Stx2, Syntaxin-2, Mus musculus

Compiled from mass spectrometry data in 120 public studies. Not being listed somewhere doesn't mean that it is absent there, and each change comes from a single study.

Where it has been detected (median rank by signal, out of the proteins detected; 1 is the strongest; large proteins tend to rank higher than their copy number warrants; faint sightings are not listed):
liver sinusoidal endothelial cells: rank 640 of 6500 (1 study)
visceral adipose tissue: rank 1100 of 8700 (1 study)
oocytes: rank 700 of 3700 (3 studies, 630 to 4100)
subcutaneous adipose tissue: rank 1200 of 8700 (1 study)
glomerular endothelial cells: rank 1000 of 4000 (1 study)
kidney glomerulus: rank 1500 of 8800 (1 study)
liver endothelial cells: rank 1300 of 4100 (1 study)
sperm: rank 1400 of 3800 (2 studies)
hepatoma cells: rank 2300 of 8600 (1 study)
mesangial cells: rank 1600 of 3500 (1 study)
dorsal root ganglion: rank 2500 of 7900 (3 studies, 1700 to 2700)
reticulocytes: rank 1300 of 2000 (1 study)
full-grown oocytes: rank 1600 of 3200 (2 studies, 1500 to 1800)
olfactory bulb: rank 2100 of 5200 (2 studies, 1300 to 2900)
gonadal white adipocytes: rank 2600 of 7600 (1 study)
MH22a cells: rank 2500 of 6300 (1 study)
oocytes and preimplantation embryos: rank 1700 of 2600 (1 study)
sciatic nerve: rank 2700 of 7000 (3 studies, 2300 to 4200)
striatum: rank 3000 of 8300 (2 studies, 220 to 5700)
fibroblasts: rank 2900 of 7900 (1 study)
MII oocytes: rank 2500 of 5200 (2 studies, 2400 to 2500)
mini-oocytes: rank 2600 of 6000 (1 study)
late 1-cell embryo: rank 2500 of 5200 (2 studies, 2300 to 2700)
late 2-cell embryo: rank 2600 of 5200 (2 studies, 2400 to 2900)
preMegE bone marrow progenitors: rank 2400 of 4200 (1 study)
epididymal white adipose tissue: rank 3000 of 6200 (3 studies, 2200 to 3100)
morula: rank 2500 of 4300 (2 studies, 2100 to 3000)
preCFU-E bone marrow progenitors: rank 2600 of 4400 (1 study)
bone marrow neutrophils: rank 2500 of 4100 (2 studies, 2200 to 2800)
brown adipose tissue: rank 3000 of 6000 (4 studies, 1800 to 4300)
podocytes: rank 3000 of 5500 (2 studies, 2400 to 3500)
glomerulus: rank 2600 of 4200 (3 studies, 1900 to 2800)
thoracic aorta: rank 3600 of 7900 (1 study)
lung neutrophils: rank 2600 of 4200 (1 study)
bone marrow-derived macrophages: rank 3300 of 6300 (5 studies, 2300 to 3800)
preosteoclasts: rank 3200 of 5600 (1 study)
diaphragm: rank 3400 of 6100 (1 study)
pericytes: rank 3100 of 5000 (1 study)
femur: rank 3500 of 6200 (1 study)
mast cells: rank 3600 of 6600 (1 study)
cortical astrocytes: rank 3600 of 6500 (1 study)
glomeruli: rank 4500 of 9700 (1 study)
peritoneal macrophages: rank 3800 of 6800 (1 study)
cultured microglia: rank 3800 of 7000 (1 study)
microglia: rank 3800 of 7000 (5 studies, 2400 to 4900)
N9 microglia: rank 3700 of 6300 (1 study)
forebrain: rank 4100 of 7600 (1 study)
testis: rank 4000 of 7200 (2 studies, 3900 to 4100)
brain endothelial cells: rank 3500 of 5500 (1 study)
liver: rank 3900 of 6500 (15 studies, middle half 3500 to 5000)
embryonic fibroblasts: rank 4200 of 7600 (6 studies, 2900 to 4900)
hepatocytes: rank 4000 of 6600 (3 studies, 1700 to 4600)
MutuDC cells: rank 4000 of 6400 (1 study)
lung fibroblasts: rank 4200 of 7100 (1 study)
CD8+ T cells: rank 4300 of 7400 (2 studies, 4100 to 4600)
spinal cord macrophages: rank 4600 of 8400 (1 study)
kidney: rank 4300 of 7000 (6 studies, 3800 to 6400)
forearm bone: rank 4100 of 6400 (1 study)
spleen: rank 4700 of 8200 (6 studies, 3800 to 5700)
round spermatids: rank 4400 of 7000 (1 study)
pelvis: rank 4100 of 6100 (1 study)
brain: rank 4700 of 7700 (4 studies, 2400 to 6200)
RAW264.7 cells: rank 4200 of 6200 (1 study)
NIH-3T3 cells: rank 4600 of 6800 (1 study)
IMG microglial cells: rank 5000 of 7700 (2 studies, 4300 to 5600)
lung: rank 5400 of 8400 (3 studies, 1300 to 5400)
BV-2 cells: rank 5300 of 8100 (1 study)
ML-1 cells: rank 5000 of 7100 (1 study)
spinal cord stem cell cultures: rank 5200 of 7700 (1 study)
thalamus: rank 5700 of 8800 (1 study)
blood progenitor cells: rank 5700 of 8300 (1 study)

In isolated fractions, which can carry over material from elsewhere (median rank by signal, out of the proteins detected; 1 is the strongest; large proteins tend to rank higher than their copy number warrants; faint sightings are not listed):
striatum, synaptosomes: rank 150 of 7800 (1 study)
bone marrow-derived macrophages, phagosomes: rank 580 of 2100 (1 study)

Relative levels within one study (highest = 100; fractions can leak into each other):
glomerular endothelial cells 100, mesangial cells 45, podocytes 17
cultured microglia 100, microglia 44, BV-2 cells 37
dorsal root ganglion 100, dorsal spinal cord 28, sciatic nerve 24
olfactory bulb 100, septum 35, striatum 35, tectum 33, down to hippocampus 15
fractions of 4T1 cells: small extracellular vesicles 100, motile vesicles 36, 2800 g pellet 35, large extracellular vesicles 34, down to blebbisomes 17

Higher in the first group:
splenic CD23+ B cells from mice, purified and stimulated in vitro; TLR9 ligand added vs none, in wild-type B cells stimulated with anti-IgM and anti-CD40: 1.4× (n=4)
membrane fraction of bone marrow cells from INR leukemic mice co-cultured with bone marrow endothelial cells; Compound 27 Elovl1 inhibitor (7 days) vs vehicle: 1.9× (n=3)
interscapular brown adipose tissue of mice; high-fat diet vs normal chow diet: 1.3× (n=4)
brown adipose tissue of adult male C57BL/6J mice; diet-induced obesity (high-fat diet) vs normal chow control: 1.8× (n=6)
macrophages differentiated in culture from mouse Hoxb8 progenitors with M-CSF; poly(I:C) (10 µg/ml, 24 h) vs untrained: 2.3× (n=4)
MutuDC dendritic cell line from mouse; bafilomycin A1 vs mock: 1.8× (n=3)
oocytes isolated from mouse ovaries; postnatal day 15 vs day 10: 2.2× (n=6)
phagosomes isolated from RAW264.7 mouse macrophages; IFN-γ activation vs resting: 3.4× (n=3)
right ventricle of mice; Pkp2 conditional knockout vs control: 1.3× (n=5)

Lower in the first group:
blastocysts from C57BL/6J female x PWK/PhJ male mice, cultured in vitro from 8-cell embryos vs full-grown oocytes of C57BL/6J female mice; blastocyst vs full-grown oocyte: quantified only in Full-grown oocyte (n=2)
FACS-sorted blood progenitor cells from mice; GATA-2 -77 enhancer mutant vs wild type: 1.5× (n=3)
CD8+ T cells from wild-type mice; CD3/CD28 stimulation for 48 h vs not stimulated, Foxk1 knockout: 2.8× (n=4)
epididymal visceral white adipose tissue of mice; 8 weeks high-fat diet vs 8 weeks regular chow: 5× (n=5)
epididymal visceral white adipose tissue of mice; 4 weeks high-fat diet then 4 weeks chow vs 8 weeks regular chow: 2.2× (n=5)
hearts of adult C57BL/6J mice; Alpk3 W1538X mutant (control AAV9) vs wild type: 1.8× (n=5)
immortalized adult-derived mouse microglial (IMG) cells; LPS (24 h) vs untreated, in Kdm5b knockout cells: 2.1× (n=3)
livers of adult female mice after 24 h fasting; hepatocyte Tsc1 knockout with RagA GTP vs wild type: 1.5× (n=4)
allograft tumors of mouse melanoma cells grown in C57BL/6 mice; Ndufs4 knockout vs non-targeting control: 1.6× (n=4)
oocyte-like cells (mini-oocytes) induced in culture from mouse embryonic stem cells vs fully grown oocytes collected from ovaries of mice; 4F mini-oocytes (day 21) vs in vivo fully grown oocytes: 1.8× (n=3)
oocyte-like cells (mini-oocytes) induced in culture from mouse embryonic stem cells vs fully grown oocytes collected from ovaries of mice; 8F mini-oocytes (day 21) vs in vivo fully grown oocytes: 1.8× (n=3)
primary hepatocytes isolated from liver of adult male C57BL/6NTac mice and 2D-cultured vs liver of adult male C57BL/6NTac mice; 24 h 2D culture of primary hepatocytes vs whole liver: 1.7× (n=8)
spleen of C57BL/6J mice; 4 weeks vs 1 week of age: 1.7× (n=10)

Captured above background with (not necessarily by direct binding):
streptavidin pull-downs of biotinylated proteins from cortex of adult mice with astrocyte-specific AAV expression; astrocyte TurboID pull-down vs tdTomato control pull-down, both PBS-injected: quantified only in TurboID PBS (n=3)
streptavidin pull-downs of biotinylated proteins from cortex of adult mice with astrocyte-specific AAV expression; astrocyte TurboID pull-down vs tdTomato control pull-down, both LPS-injected: quantified only in TurboID LPS (n=3)

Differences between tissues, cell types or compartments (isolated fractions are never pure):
extracellular vesicles from mouse 4T1 breast cancer cells; MoVes vs small EVs: 2.4× lower (n=3)
Mus musculus; dorsal spinal cord vs dorsal root ganglia: 3.5× lower (n=6)
Mus musculus nuclear extract; lung vs liver, ZT7: 2.1× higher (n=3)
Mus musculus nuclear extract; lung vs liver, ZT10: 2.2× higher (n=3)
Mus musculus; mesangial cells vs endothelial cells: 2.2× lower (n=5)
Mus musculus; podocytes vs endothelial cells: 5.7× lower (n=5)